## Rmet_4890 (M20_dimer domain-containing protein) in Cupriavidus metallidurans [Q1LDM4]

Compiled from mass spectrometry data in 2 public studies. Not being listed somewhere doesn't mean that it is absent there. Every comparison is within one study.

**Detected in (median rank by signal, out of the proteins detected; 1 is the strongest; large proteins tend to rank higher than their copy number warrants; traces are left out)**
cultured cells — rank 480 of 1900 (2 studies, 280 to 680)

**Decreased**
copper (5 days) vs untreated, in Cupriavidus metallidurans CH34 cells in mineral water: 2.7-fold (n=3)
copper ions (3 days) vs untreated, in Cupriavidus metallidurans CH34 cells in mineral water: 2.3-fold (n=3)
copper ions (4 days) vs untreated, in Cupriavidus metallidurans CH34 cells in mineral water: 2.5-fold (n=3)